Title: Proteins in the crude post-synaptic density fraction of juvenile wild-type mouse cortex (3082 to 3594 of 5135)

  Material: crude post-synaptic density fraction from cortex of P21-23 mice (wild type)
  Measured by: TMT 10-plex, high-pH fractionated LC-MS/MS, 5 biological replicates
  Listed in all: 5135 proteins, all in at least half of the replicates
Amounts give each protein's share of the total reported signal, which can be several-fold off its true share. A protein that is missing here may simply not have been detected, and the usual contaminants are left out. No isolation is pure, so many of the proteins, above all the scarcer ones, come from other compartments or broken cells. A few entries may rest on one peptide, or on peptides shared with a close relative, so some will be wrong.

  Myadm — 38 ppm, known location: membrane
  Calb2 — 38 ppm, known location: synapse and cell projection
  Mtmr2 — 38 ppm, known location: cytoplasm and early endosome membrane
  Nt5c1a — 38 ppm, known location: cytoplasm
  Tmem151b — 38 ppm, known location: membrane
  Eea1 — 38 ppm, known location: cytoplasm and early endosome membrane
  Rrp12 — 38 ppm, known location: nucleus and nucleolus
  Ccdc85a — 38 ppm, known location: cell junction and adherens junction
  Ptgr3 — 38 ppm, known location: peroxisome
  Cetn2 — 38 ppm, known location: cytoplasm and cytoskeleton
  Lrch1 — 38 ppm, known location: cytoplasm
  Q8VE95, UPF0598 protein C8orf82 homolog — 38 ppm
  Cers6 — 38 ppm, known location: endoplasmic reticulum
  Cndp2 — 38 ppm, known location: cytoplasm
  Exosc10 — 37 ppm, known location: cytoplasm and nucleus
  Pcyox1l — 37 ppm, known location: secreted
  Ankrd34c — 37 ppm
  Mrps33 — 37 ppm, known location: mitochondrion
  Numb — 37 ppm, known location: cell membrane and endosome membrane
  Timm23 — 37 ppm, known location: mitochondrion
  Sort1 — 37 ppm, known location: Golgi and endosome membrane
  Egln1 — 37 ppm, known location: cytoplasm and nucleus
  Ddx50 — 37 ppm, known location: nucleus and nucleolus
  Polr2b — 37 ppm, known location: nucleus
  Fam13c — 37 ppm
  Rcc2 — 37 ppm, known location: nucleus and nucleolus
  Decr2 — 37 ppm, known location: peroxisome
  Morc2a — 37 ppm, known location: nucleus and cytoplasm
  Ppa2 — 37 ppm, known location: mitochondrion
  Srsf1 — 37 ppm, known location: cytoplasm and nucleus
  Anks1a — 37 ppm, known location: cytoplasm and cell projection
  Rock1 — 37 ppm, known location: cytoplasm and cytoskeleton
  Sh3rf3 — 37 ppm
  Cops6 — 37 ppm, known location: cytoplasm and nucleus
  Gstm5 — 37 ppm, known location: cytoplasm
  Cntnap4 — 37 ppm, known location: presynaptic cell membrane
  Lyrm1 — 37 ppm
  Pigs — 37 ppm, known location: endoplasmic reticulum
  Rbm28 — 37 ppm, known location: nucleus and nucleolus
  Znf704 — 37 ppm, known location: nucleus
  Lnpk — 37 ppm, known location: endoplasmic reticulum
  Fen1 — 37 ppm, known location: nucleus and nucleolus
  Psma7 — 37 ppm, known location: cytoplasm and nucleus
  Ccdc6 — 37 ppm, known location: cytoplasm and cytoskeleton
  Arl6ip1 — 37 ppm, known location: endomembrane system and endoplasmic reticulum
  Fbxo21 — 37 ppm
  Cnot3 — 37 ppm, known location: nucleus and cytoplasm
  Adgrg1 — 37 ppm, known location: cell membrane and secreted
  Prkci — 37 ppm, known location: cytoplasm and membrane
  Mrpl53 — 37 ppm, known location: mitochondrion
  Sgpl1 — 37 ppm, known location: endoplasmic reticulum
  Srsf7 — 37 ppm, known location: nucleus and cytoplasm
  Abcd1 — 37 ppm, known location: peroxisome and mitochondrion
  Capn7 — 37 ppm, known location: nucleus
  Mrpl4 — 37 ppm, known location: mitochondrion
  B4galnt1 — 36 ppm, known location: Golgi
  Dync2h1 — 36 ppm, known location: cytoplasm and cytoskeleton
  Asph — 36 ppm, known location: endoplasmic reticulum and sarcoplasmic reticulum membrane
  Il1rap — 36 ppm, known location: cell membrane and secreted
  Itgb2 — 36 ppm, known location: cell membrane and membrane raft
  Gls2 — 36 ppm, known location: mitochondrion
  Hdac4 — 36 ppm, known location: nucleus and cytoplasm
  Sparcl1 — 36 ppm, known location: secreted and extracellular space
  Smpd2 — 36 ppm, known location: cell membrane
  Slc22a23 — 36 ppm, known location: membrane
  Rnh1 — 36 ppm, known location: cytoplasm and nucleus
  Prkag2 — 36 ppm
  Cck — 36 ppm, known location: secreted
  Stk10 — 36 ppm, known location: cell membrane
  Prune1 — 36 ppm, known location: cytoplasm and nucleus
  Rmdn1 — 36 ppm, known location: cytoplasm and cytoskeleton
  Luzp2 — 36 ppm, known location: secreted
  Xrn2 — 36 ppm, known location: nucleus and nucleolus
  Rhobtb2 — 36 ppm
  C1qa — 36 ppm, known location: secreted and cell surface
  Thrap3 — 36 ppm, known location: nucleus and nucleoplasm
  Arxes1 — 36 ppm, known location: endoplasmic reticulum
  Adam15 — 36 ppm, known location: endomembrane system and cell junction
  Znf207 — 36 ppm, known location: nucleus and chromosome
  Cbs — 36 ppm, known location: cytoplasm and nucleus
  Lrfn2 — 36 ppm, known location: membrane and synapse
  Akr1a1 — 36 ppm, known location: cytoplasm and cytosol
  Prpf6 — 36 ppm, known location: nucleus and nucleoplasm
  Fam20b — 36 ppm, known location: Golgi
  C2cd2 — 36 ppm, known location: membrane
  Svop — 36 ppm, known location: cytoplasmic vesicle and secretory vesicle
  Hapln3 — 36 ppm, known location: secreted and extracellular space
  U2af2 — 36 ppm, known location: nucleus
  Kctd13 — 36 ppm, known location: nucleus
  Smg7 — 36 ppm, known location: cytoplasm and nucleus
  Ddx21 — 36 ppm, known location: nucleus and nucleolus
  Lrsam1 — 36 ppm, known location: cytoplasm
  Slc22a17 — 36 ppm, known location: cell membrane and vacuole
  Lpcat4 — 36 ppm, known location: endoplasmic reticulum
  Ube3b — 36 ppm, known location: postsynaptic density
  Tmem63b — 35 ppm, known location: cell membrane and endoplasmic reticulum
  Tomm6 — 35 ppm, known location: mitochondrion
  Katnal1 — 35 ppm, known location: cytoplasm and cytoskeleton
  Cdh7 — 35 ppm, known location: cell membrane
  Kdsr — 35 ppm, known location: endoplasmic reticulum
  Ankrd28 — 35 ppm, known location: nucleus and nucleoplasm
  Aldh7a1 — 35 ppm, known location: cytoplasm and cytosol
  Ighmbp2 — 35 ppm, known location: nucleus and cytoplasm
  Nars2 — 35 ppm, known location: mitochondrion
  Ttpal — 35 ppm
  Kifc2 — 35 ppm, known location: cytoplasm and cytoskeleton
  Abhd6 — 35 ppm, known location: late endosome membrane and lysosome
  Vps37b — 35 ppm, known location: late endosome membrane
  Tial1 — 35 ppm, known location: nucleus and cytoplasm
  Dazap1 — 35 ppm, known location: cytoplasm and nucleus
  Mbnl2 — 35 ppm, known location: nucleus and cytoplasm
  Mon1a — 35 ppm
  Synrg — 35 ppm, known location: cytoplasm and cytosol
  Galnt2 — 35 ppm, known location: Golgi and secreted
  Khdrbs3 — 35 ppm, known location: nucleus
  Bri3bp — 35 ppm, known location: mitochondrion
  Acsl5 — 35 ppm, known location: mitochondrion and endoplasmic reticulum
  Sdr39u1 — 35 ppm
  Tubgcp3 — 34 ppm, known location: cytoplasm and cytoskeleton
  Lars2 — 34 ppm, known location: mitochondrion
  Lrrc75a — 34 ppm
  Mecr — 34 ppm, known location: mitochondrion
  Ddx18 — 34 ppm, known location: nucleus and nucleolus
  Sulf2 — 34 ppm, known location: endoplasmic reticulum and Golgi
  Uba52 — 34 ppm, known location: cytoplasm and nucleus
  Plekho1 — 34 ppm, known location: cell membrane and nucleus
  Ganab — 34 ppm, known location: endoplasmic reticulum and Golgi
  Ctsf — 34 ppm, known location: lysosome
  Gatad2b — 34 ppm, known location: nucleus and chromosome
  Pja1 — 34 ppm
  Tab2 — 34 ppm, known location: membrane and endosome membrane
  Ntng1 — 34 ppm, known location: cell membrane
  Bbs2 — 34 ppm, known location: cell projection and cilium membrane
  Kcnb2 — 34 ppm, known location: cell membrane and perikaryon
  Mycbp — 34 ppm, known location: cytoplasm and nucleus
  Sdc2 — 34 ppm, known location: membrane
  Gldc — 34 ppm, known location: mitochondrion
  Fubp1 — 34 ppm, known location: nucleus
  Gcc2 — 34 ppm, known location: cytoplasm and Golgi
  Txnl1 — 34 ppm, known location: cytoplasm and nucleus
  Lrba — 34 ppm, known location: cell membrane and endoplasmic reticulum
  Pomgnt2 — 34 ppm, known location: endoplasmic reticulum
  Cnot10 — 34 ppm, known location: cytoplasm and nucleus
  Ccz1 — 34 ppm, known location: lysosome
  Uckl1 — 34 ppm, known location: cytoplasm and nucleus
  Ciapin1 — 34 ppm, known location: cytoplasm and nucleus
  Lonp2 — 33 ppm, known location: peroxisome
  Rab33a — 33 ppm, known location: cell membrane
  Vps25 — 33 ppm, known location: cytoplasm and endosome membrane
  Syt9 — 33 ppm, known location: cytoplasmic vesicle and secretory vesicle
  Sorbs3 — 33 ppm, known location: cell junction and focal adhesion
  Aldh1l2 — 33 ppm, known location: mitochondrion
  Syngr1 — 33 ppm, known location: cytoplasmic vesicle and secretory vesicle
  Mvb12b — 33 ppm, known location: endosome and late endosome membrane
  Cybrd1 — 33 ppm, known location: cell membrane and apical cell membrane
  Gtf2h1 — 33 ppm, known location: nucleus
  Emd — 33 ppm, known location: nucleus
  Dusp10 — 33 ppm, known location: cytoplasm and nucleus
  Palm3 — 33 ppm, known location: cytoplasm and cell membrane
  Gatd1 — 33 ppm, known location: secreted and early endosome
  Scn4b — 33 ppm, known location: cell membrane
  Stam — 33 ppm, known location: cytoplasm and early endosome membrane
  Cep97 — 33 ppm, known location: cytoplasm and cytoskeleton
  Fgfr3 — 33 ppm, known location: cell membrane and cytoplasmic vesicle
  Lman2 — 33 ppm, known location: Golgi
  Sae1 — 33 ppm, known location: nucleus
  Arfip2 — 33 ppm, known location: Golgi
  Svil — 33 ppm, known location: cell membrane and cytoplasm
  Rhbdd2 — 33 ppm, known location: Golgi
  Dixdc1 — 33 ppm, known location: cell junction and focal adhesion
  Igsf11 — 33 ppm, known location: cell membrane
  Doc2a — 33 ppm, known location: cytoplasmic vesicle and secretory vesicle
  Psma2 — 33 ppm, known location: cytoplasm and nucleus
  Arhgef28 — 33 ppm, known location: cytoplasm and cell membrane
  Nubp2 — 33 ppm, known location: nucleus and cytoplasm
  Mrps18a — 33 ppm, known location: mitochondrion
  Smg1 — 33 ppm, known location: nucleus and cytoplasm
  Nmral1 — 33 ppm, known location: cytoplasm and perinuclear region
  Fam3c — 33 ppm, known location: secreted and cytoplasmic vesicle
  Galc — 32 ppm, known location: lysosome
  Mrpl43 — 32 ppm, known location: mitochondrion
  Emc4 — 32 ppm, known location: endoplasmic reticulum
  Fbxo2 — 32 ppm, known location: cytoplasm and microsome membrane
  Rabgef1 — 32 ppm, known location: cytoplasm and early endosome
  Maea — 32 ppm, known location: cytoplasm and nucleus
  Sh3gl3 — 32 ppm, known location: cytoplasm and early endosome membrane
  Ptpmt1 — 32 ppm, known location: mitochondrion
  Itfg1 — 32 ppm, known location: secreted and membrane
  Eif3d — 32 ppm, known location: cytoplasm
  Mrpl19 — 32 ppm, known location: mitochondrion
  Lsp1 — 32 ppm, known location: cell membrane
  Tsn — 32 ppm, known location: cytoplasm and nucleus
  Ube2l3 — 32 ppm, known location: nucleus and cytoplasm
  Glrx2 — 32 ppm, known location: mitochondrion and nucleus
  Parva — 32 ppm, known location: cell junction and focal adhesion
  Nt5c2 — 32 ppm, known location: cytoplasm and cytosol
  Clint1 — 32 ppm, known location: cytoplasm and perinuclear region
  Yipf5 — 32 ppm, known location: Golgi and cytoplasmic vesicle
  Rab22a — 32 ppm, known location: endosome membrane and cell membrane
  Efnb3 — 32 ppm, known location: membrane
  Cpt2 — 32 ppm, known location: mitochondrion
  Spin1 — 32 ppm, known location: nucleus and cytoplasm
  Slc30a1 — 32 ppm, known location: cell membrane and basolateral cell membrane
  Kcnip3 — 32 ppm, known location: cytoplasm and cell membrane
  Dmac2l — 32 ppm, known location: mitochondrion
  Pik3cb — 32 ppm, known location: cytoplasm and nucleus
  Fez1 — 32 ppm, known location: cytoplasm and cytoskeleton
  Adra2a — 32 ppm, known location: cell membrane
  Rtn4rl1 — 32 ppm, known location: cell membrane and membrane raft
  Atp8a2 — 32 ppm, known location: membrane and Golgi
  Ddx28 — 32 ppm, known location: nucleus and mitochondrion
  Ascc3 — 32 ppm, known location: nucleus and cytoplasm
  Inpp5e — 32 ppm, known location: cytoplasm and cytoskeleton
  Mrpl27 — 32 ppm, known location: mitochondrion
  Ndufab1 — 32 ppm, known location: mitochondrion
  Ppp2r5a — 32 ppm, known location: cytoplasm and nucleus
  Snrpa1 — 32 ppm, known location: nucleus
  Slitrk3 — 32 ppm, known location: membrane
  Nherf1 — 32 ppm, known location: cytoplasm and apical cell membrane
  Mrpl39 — 32 ppm, known location: mitochondrion
  Smg9 — 32 ppm
  Tmem9b — 32 ppm, known location: lysosome and early endosome membrane
  Tprg1l — 32 ppm, known location: cytoplasmic vesicle and secretory vesicle
  Cys1 — 31 ppm, known location: cell projection and cilium membrane
  Foxk1 — 31 ppm, known location: nucleus and cytoplasm
  Nkrf — 31 ppm, known location: nucleus and nucleolus
  Set — 31 ppm, known location: cytoplasm and cytosol
  Cryzl1 — 31 ppm, known location: early endosome
  Slc2a13 — 31 ppm, known location: cell membrane
  Shroom2 — 31 ppm, known location: apical cell membrane and cell junction
  Sgta — 31 ppm, known location: cytoplasm and nucleus
  Sirpa — 31 ppm, known location: membrane
  Os9 — 31 ppm, known location: endoplasmic reticulum
  Abcb9 — 31 ppm, known location: lysosome
  Snrnp200 — 31 ppm, known location: nucleus
  Pnn — 31 ppm, known location: nucleus and cell junction
  Mcur1 — 31 ppm, known location: mitochondrion
  Plekha2 — 31 ppm, known location: cytoplasm and cell membrane
  Mvk — 31 ppm, known location: cytoplasm and peroxisome
  Anpep — 31 ppm, known location: cell membrane
  Mmp17 — 31 ppm, known location: cell membrane and secreted
  Psat1 — 31 ppm
  Eif3i — 31 ppm, known location: cytoplasm
  Kcnip2 — 31 ppm, known location: cell membrane
  Tlcd3b — 31 ppm, known location: Golgi and endoplasmic reticulum
  Tmem135 — 31 ppm, known location: mitochondrion and peroxisome
  Hm13 — 31 ppm, known location: endoplasmic reticulum and membrane
  Nit1 — 31 ppm, known location: mitochondrion and cytoplasm
  Pde4dip — 31 ppm, known location: cytoplasm and cytoskeleton
  D17h6s53e — 31 ppm
  Srrm1 — 31 ppm, known location: nucleus
  Pex6 — 31 ppm, known location: cytoplasm and cytosol
  Tbc1d17 — 31 ppm, known location: cytoplasmic vesicle and autophagosome
  Abcf3 — 31 ppm
  Rnf40 — 31 ppm, known location: nucleus
  Gfod1 — 31 ppm, known location: secreted
  Fgf13 — 31 ppm, known location: cell projection and filopodium
  Acss2 — 31 ppm, known location: cytoplasm and cytosol
  Ptpru — 31 ppm, known location: cell junction and cell membrane
  Mthfd2l — 31 ppm, known location: mitochondrion
  Fkbpl — 31 ppm
  Lyst — 31 ppm, known location: cytoplasm
  Bles03 — 31 ppm
  Ift52 — 31 ppm, known location: cell projection and cilium
  Ca11 — 31 ppm, known location: secreted
  RtcA — 31 ppm, known location: nucleus and nucleoplasm
  Chmp6 — 31 ppm, known location: endomembrane system and endosome membrane
  Rdh11 — 31 ppm, known location: endoplasmic reticulum
  Lysmd1 — 31 ppm
  Fgfr1op2 — 31 ppm, known location: cytoplasm
  Mal2 — 31 ppm, known location: cell membrane and apical cell membrane
  Zmpste24 — 31 ppm, known location: endoplasmic reticulum and nucleus
  Rbm12 — 31 ppm, known location: nucleus
  Frmpd4 — 31 ppm, known location: cell projection and dendritic spine
  Dcp1a — 31 ppm, known location: cytoplasm and p-body
  Ilkap — 30 ppm, known location: cytoplasm
  Kcnh1 — 30 ppm, known location: cell membrane and nucleus
  Tlk2 — 30 ppm, known location: nucleus and nucleoplasm
  Cbr2 — 30 ppm, known location: mitochondrion
  Supt16h — 30 ppm, known location: nucleus and chromosome
  Maip1 — 30 ppm, known location: mitochondrion
  Sv2c — 30 ppm, known location: cytoplasmic vesicle and secretory vesicle
  As3mt — 30 ppm, known location: cytoplasm and cytosol
  Micos10 — 30 ppm, known location: mitochondrion
  Fmn1 — 30 ppm, known location: nucleus and cytoplasm
  Tmtc3 — 30 ppm, known location: membrane and endoplasmic reticulum
  Ctif — 30 ppm, known location: cytoplasm and perinuclear region
  Usp19 — 30 ppm, known location: endoplasmic reticulum
  Tmem132e — 30 ppm, known location: membrane
  Map3k10 — 30 ppm
  Lrrc8d — 30 ppm, known location: cell membrane and endoplasmic reticulum
  Nek7 — 30 ppm, known location: nucleus and cytoplasm
  Dapk3 — 30 ppm, known location: nucleus and pml body
  Mrpl18 — 30 ppm, known location: mitochondrion
  Magt1 — 30 ppm, known location: cell membrane and endoplasmic reticulum
  Slitrk4 — 30 ppm, known location: membrane and cell membrane
  Tub — 30 ppm, known location: cytoplasm and nucleus
  Kcmf1 — 30 ppm, known location: cytoplasm and late endosome
  Asic2 — 30 ppm, known location: cell membrane
  Usp45 — 30 ppm, known location: photoreceptor inner segment and cytoplasm
  Zc3h12c — 30 ppm
  Hid1 — 30 ppm, known location: cytoplasm and Golgi
  Atrx — 30 ppm, known location: nucleus and chromosome
  Fbxl4 — 30 ppm, known location: cytoplasm and nucleus
  Cox14 — 30 ppm, known location: mitochondrion
  Spryd7 — 30 ppm
  Gpsm2 — 30 ppm, known location: cytoplasm and cell cortex
  Nkiras1 — 30 ppm, known location: cytoplasm
  Elavl3 — 30 ppm
  Pdcd5 — 30 ppm
  Ybx3 — 30 ppm, known location: cytoplasm and nucleus
  Hmga1 — 30 ppm, known location: nucleus and chromosome
  Tmem151a — 30 ppm, known location: endoplasmic reticulum and cell projection
  Rnf11 — 30 ppm, known location: early endosome and recycling endosome
  Matk — 30 ppm, known location: cytoplasm and membrane
  Psmb4 — 30 ppm, known location: cytoplasm and nucleus
  Cpne2 — 30 ppm, known location: cytoplasm and nucleus
  Tyk2 — 30 ppm
  Neto2 — 30 ppm, known location: cell membrane
  Spire2 — 30 ppm, known location: cytoplasm and cytoskeleton
  Snx13 — 30 ppm, known location: early endosome membrane
  Naa25 — 30 ppm, known location: cytoplasm
  Rbm27 — 30 ppm, known location: cytoplasm and nucleus
  Elavl2 — 29 ppm
  Slco1c1 — 29 ppm, known location: cell membrane
  Faf1 — 29 ppm, known location: nucleus
  Fam91a1 — 29 ppm, known location: Golgi and cytoplasmic vesicle
  Rasd2 — 29 ppm, known location: cell membrane
  Rps6kc1 — 29 ppm, known location: cytoplasm and membrane
  Ptgfrn — 29 ppm, known location: endoplasmic reticulum and Golgi
  Rmdn2 — 29 ppm, known location: membrane and cytoplasm
  Dnaja4 — 29 ppm, known location: membrane
  Cep250 — 29 ppm, known location: cytoplasm and perinuclear region
  Itga6 — 29 ppm, known location: cell membrane
  Myt1l — 29 ppm, known location: nucleus and chromosome
  Rnd2 — 29 ppm, known location: cytoplasmic vesicle and secretory vesicle
  Cpt1c — 29 ppm, known location: synapse and cell projection
  Frs2 — 29 ppm, known location: membrane
  Lmcd1 — 29 ppm, known location: cytoplasm and nucleus
  Afg3l1 — 29 ppm, known location: mitochondrion
  Tpd52l2 — 29 ppm
  Mpp7 — 29 ppm, known location: membrane and lateral cell membrane
  Camk2n1 — 29 ppm, known location: synapse and cell projection
  Spred1 — 29 ppm, known location: cell membrane and membrane
  Wdr77 — 29 ppm, known location: nucleus and cytoplasm
  Wdr26 — 29 ppm, known location: cytoplasm and nucleus
  Scg2 — 29 ppm, known location: secreted
  Sema4c — 29 ppm, known location: postsynaptic density membrane and cytoplasmic vesicle
  Kank2 — 29 ppm, known location: cytoplasm and mitochondrion
  Ptprn — 29 ppm, known location: membrane and cytoplasmic vesicle
  Gba2 — 29 ppm, known location: endoplasmic reticulum and Golgi
  Tmub1 — 29 ppm, known location: membrane and postsynaptic cell membrane
  Tpr — 29 ppm, known location: nucleus and nuclear pore complex
  Q9D937, Uncharacterized protein C11orf98 homolog — 29 ppm
  Tpgs1 — 29 ppm, known location: cytoplasm and cytoskeleton
  Ints3 — 29 ppm, known location: nucleus and cytoplasm
  Hbs1l — 29 ppm, known location: cytoplasm
  Trpc4 — 29 ppm, known location: cell membrane
  Gyg1 — 29 ppm, known location: cytoplasm and nucleus
  Nat10 — 29 ppm, known location: nucleus and nucleolus
  Kcna6 — 29 ppm, known location: cell membrane
  Large1 — 29 ppm, known location: Golgi
  Psmb1 — 29 ppm, known location: cytoplasm and nucleus
  Ca10 — 28 ppm
  Ncald — 28 ppm
  Wdcp — 28 ppm
  Vma12 — 28 ppm, known location: cytoplasmic vesicle and copi-coated vesicle membrane
  Atcay — 28 ppm, known location: cell projection and axon
  Fbxo45 — 28 ppm, known location: secreted and postsynaptic cell membrane
  Cldnd1 — 28 ppm, known location: cell junction and tight junction
  Bcl2l1 — 28 ppm, known location: mitochondrion and nucleus
  Akap10 — 28 ppm, known location: mitochondrion and membrane
  Gprasp2 — 28 ppm
  Grwd1 — 28 ppm, known location: nucleus and nucleolus
  Cmpk1 — 28 ppm, known location: nucleus and cytoplasm
  Tut4 — 28 ppm, known location: nucleus and cytoplasm
  Tnpo1 — 28 ppm, known location: cytoplasm and nucleus
  Rragb — 28 ppm, known location: cytoplasm and lysosome
  Caskin2 — 28 ppm, known location: cytoplasm
  Fxyd7 — 28 ppm, known location: cell membrane
  Abraxas2 — 28 ppm, known location: cytoplasm and nucleus
  Wdr19 — 28 ppm, known location: cell projection and cilium
  Rlbp1 — 28 ppm, known location: cytoplasm
  Ei24 — 28 ppm, known location: nucleus and cytoplasm
  Agfg2 — 28 ppm
  Mdp1 — 28 ppm
  Stk32c — 28 ppm
  Neurl4 — 28 ppm, known location: cytoplasm and cytoskeleton
  Crtc1 — 28 ppm, known location: cytoplasm and nucleus
  Pgm1 — 28 ppm, known location: cytoplasm
  Dym — 28 ppm, known location: cytoplasm and Golgi
  C1qc — 28 ppm, known location: secreted and cell surface
  Diaph2 — 28 ppm
  Stat3 — 28 ppm, known location: cytoplasm and nucleus
  U2af1 — 28 ppm, known location: nucleus
  Sytl5 — 28 ppm, known location: membrane
  Sik2 — 28 ppm, known location: cytoplasm
  Bnip1 — 28 ppm, known location: endoplasmic reticulum and mitochondrion
  Gprasp3 — 28 ppm, known location: cytoplasm and nucleus
  Garnl3 — 28 ppm
  Gfm2 — 28 ppm, known location: mitochondrion
  Acp1 — 28 ppm, known location: cytoplasm
  Tmem131 — 28 ppm, known location: membrane
  Tmed4 — 28 ppm, known location: endoplasmic reticulum
  Dpy19l1 — 28 ppm, known location: endoplasmic reticulum
  Gpc6 — 28 ppm, known location: cell membrane and secreted
  M6pr — 28 ppm, known location: lysosome
  Vps26b — 28 ppm, known location: cytoplasm and membrane
  Acp2 — 28 ppm, known location: lysosome
  Cibar1 — 28 ppm, known location: cytoplasm and cytoskeleton
  Arhgef1 — 28 ppm, known location: cytoplasm and membrane
  Fam117b — 28 ppm
  Srebf2 — 28 ppm, known location: endoplasmic reticulum and Golgi
  Serpinb6 — 28 ppm, known location: cytoplasm
  Nmd3 — 28 ppm, known location: cytoplasm and nucleus
  Afg2a — 27 ppm, known location: cytoplasm and mitochondrion
  Colgalt1 — 27 ppm, known location: endoplasmic reticulum
  Dhcr7 — 27 ppm, known location: endoplasmic reticulum
  Vps37a — 27 ppm, known location: late endosome membrane and nucleus
  Arnt2 — 27 ppm, known location: nucleus
  Pdzrn3 — 27 ppm, known location: synapse and cytoplasm
  Shc3 — 27 ppm
  Sf3b3 — 27 ppm, known location: nucleus
  Eif2b2 — 27 ppm, known location: cytoplasm and cytosol
  Pcnp — 27 ppm, known location: nucleus
  Kpna1 — 27 ppm, known location: cytoplasm and nucleus
  Epha7 — 27 ppm, known location: cell membrane
  Mettl17 — 27 ppm, known location: mitochondrion
  Gabrg2 — 27 ppm, known location: postsynaptic cell membrane and cell membrane
  Chchd1 — 27 ppm, known location: mitochondrion and nucleus
  Mrpl49 — 27 ppm, known location: mitochondrion
  Pym1 — 27 ppm, known location: cytoplasm and nucleus
  Tcaf1 — 27 ppm, known location: cell membrane
  Bcs1l — 27 ppm, known location: mitochondrion
  Dnajc3 — 27 ppm, known location: endoplasmic reticulum
  Srp14 — 27 ppm, known location: cytoplasm
  Necab2 — 27 ppm, known location: cytoplasm and cell projection
  Mtmr12 — 27 ppm, known location: cytoplasm and sarcoplasmic reticulum
  Cstf2 — 27 ppm, known location: nucleus
  Mrpl10 — 27 ppm, known location: mitochondrion
  Snx1 — 27 ppm, known location: endosome membrane and Golgi
  Stx4 — 27 ppm, known location: cell membrane and cell projection
  Mb21d2 — 27 ppm
  Zc3h4 — 27 ppm, known location: chromosome
  Dclk3 — 27 ppm, known location: cytoplasm and nucleus
  Eif3l — 27 ppm, known location: cytoplasm
  Wwp1 — 27 ppm, known location: cytoplasm and cell membrane
  Tardbp — 27 ppm, known location: nucleus and cytoplasm
  Mterf2 — 27 ppm, known location: mitochondrion
  Slc25a44 — 27 ppm, known location: mitochondrion
  Glrx — 27 ppm, known location: cytoplasm
  Oxnad1 — 27 ppm
  Rabggta — 27 ppm
  Cog4 — 27 ppm, known location: cytoplasm and cytosol
  Plcxd2 — 27 ppm, known location: nucleus
  Ppp6r2 — 27 ppm, known location: cytoplasm
  Jmy — 27 ppm, known location: nucleus and cytoplasmic vesicle
  Kcnh3 — 27 ppm, known location: cell membrane
  Anxa2 — 27 ppm, known location: secreted and extracellular space
  Cryz — 27 ppm, known location: cytoplasm
  Eif4a3 — 27 ppm, known location: nucleus and cytoplasm
  Kcnj16 — 27 ppm, known location: membrane and basolateral cell membrane
  Hnrnpdl — 27 ppm, known location: nucleus and cytoplasm
  Mrm3 — 27 ppm, known location: mitochondrion
  Zranb2 — 27 ppm, known location: nucleus
  Oxsr1 — 27 ppm, known location: cytoplasm
  Nudcd2 — 27 ppm, known location: chromosome and centromere
  Csnk2a1 — 27 ppm, known location: nucleus
  Rab13 — 27 ppm, known location: cell membrane and cytoplasmic vesicle membrane
  Ubqln2 — 27 ppm, known location: cytoplasm and nucleus
  Sh3pxd2b — 27 ppm, known location: cytoplasm and cell projection
  Rsl1d1 — 27 ppm, known location: nucleus and nucleolus
  Dpf1 — 27 ppm, known location: cytoplasm and nucleus
  Tmem68 — 27 ppm, known location: endoplasmic reticulum
  Frmd8 — 27 ppm, known location: cytoplasm and cytosol
  Lrrtm2 — 26 ppm, known location: cell membrane and postsynaptic cell membrane
  Guk1 — 26 ppm, known location: photoreceptor inner segment and cytoplasm
  Dmac1 — 26 ppm, known location: mitochondrion
  Selenos — 26 ppm, known location: endoplasmic reticulum and cytoplasm
  Sec14l1 — 26 ppm, known location: cytoplasm and Golgi
  Psd — 26 ppm, known location: cell membrane and cell projection
  Nde1 — 26 ppm, known location: cytoplasm and cytoskeleton
  Mmab — 26 ppm, known location: mitochondrion
  Rps6ka3 — 26 ppm, known location: nucleus and cytoplasm
  Nsun4 — 26 ppm, known location: mitochondrion
  Arid1a — 26 ppm, known location: nucleus
  Sco2 — 26 ppm, known location: mitochondrion
  Derpc — 26 ppm, known location: nucleus
  Abhd10 — 26 ppm, known location: mitochondrion
  Scd3 — 26 ppm, known location: endoplasmic reticulum and microsome membrane
  Txlna — 26 ppm
  Fkbp2 — 26 ppm, known location: endoplasmic reticulum
  Erh — 26 ppm, known location: nucleus
  Scn2b — 26 ppm, known location: cell membrane and cell projection
  Sugp2 — 26 ppm, known location: nucleus
  Ptpn9 — 26 ppm, known location: cytoplasm
  Umps — 26 ppm
  Immt — 26 ppm, known location: mitochondrion
  Pcyt1a — 26 ppm, known location: cytoplasm and cytosol
  Camkmt — 26 ppm, known location: cytoplasm and nucleus
  Mrpl44 — 26 ppm, known location: mitochondrion
  Comt — 26 ppm, known location: cytoplasm and cell membrane
  Wdr35 — 26 ppm, known location: cytoplasm and cytoskeleton
  Eml2 — 26 ppm, known location: cytoplasm and cytoskeleton
  Tpd52l1 — 26 ppm
  Pex26 — 26 ppm, known location: peroxisome
  Grik1 — 26 ppm, known location: cell membrane and postsynaptic cell membrane
  Rac2 — 26 ppm, known location: cytoplasm and membrane
  Raver1 — 26 ppm, known location: nucleus and cytoplasm
  Syvn1 — 26 ppm, known location: endoplasmic reticulum
  Reps2 — 26 ppm, known location: cytoplasm
  Larp7 — 26 ppm, known location: nucleus and nucleoplasm
  Amt — 26 ppm, known location: mitochondrion